# par-6 – LD29223p in Drosophila melanogaster [O97111]

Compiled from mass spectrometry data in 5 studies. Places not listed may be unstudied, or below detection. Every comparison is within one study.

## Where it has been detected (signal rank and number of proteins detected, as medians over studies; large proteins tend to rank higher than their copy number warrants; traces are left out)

- S2R+ cells; #1400 of 4200 (1 study)
- head; #3000 of 5800 (2 studies, 2600 to 3400)
- testis; #3800 of 5700 (1 study)

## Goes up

- P. entomophila infection (16 h) vs uninfected — dissected guts of adult female Drosophila melanogaster — 1.7-fold (n=5)